Title: fumC-I – Fumarate hydratase class II, Pseudomonas putida

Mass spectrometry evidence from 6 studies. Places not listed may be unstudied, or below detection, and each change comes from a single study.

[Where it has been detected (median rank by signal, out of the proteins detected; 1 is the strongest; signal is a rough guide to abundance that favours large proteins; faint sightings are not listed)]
• cultured cells  no. 450 of 2600 (5 studies, 36 to 2100)

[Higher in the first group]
• CRISPRi PP_0368/PP_0812/PP_1769 array vs control strain [Pseudomonas putida KT2440 cultures carrying CRISPRi gRNA arrays]: quantified only in 0368 0812 1769 (n=3)
• CRISPRi PP_0368+PP_0437 vs control strain [Pseudomonas putida KT2440 CRISPRi strains engineered for isoprenol production]: 4-fold (n=3)
• CRISPRi PP_0368+PP_0751+PP_0812+PP_0815 vs control strain [Pseudomonas putida KT2440 CRISPRi strains engineered for isoprenol production]: 4.4-fold (n=3)
• CRISPRi PP_0368+PP_0751+PP_0812 vs control strain [Pseudomonas putida KT2440 CRISPRi strains engineered for isoprenol production]: 7.7-fold (n=3)
• CRISPRi PP_0368+PP_0751+PP_0813 vs control strain [Pseudomonas putida KT2440 CRISPRi strains engineered for isoprenol production]: 12-fold (n=3); this study has 9 more such comparisons
• acetate vs glucose as sole carbon source [rhamnolipid-producing Pseudomonas putida JAG1 (KT2440 derivative) cells grown in M9 mineral medium]: 1.7-fold (n=5)

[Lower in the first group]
• isoprenol vs no isoprenol [Pseudomonas putida KT2440 strain HGL0640 cultured in M9 glucose medium]: 33-fold (n=3)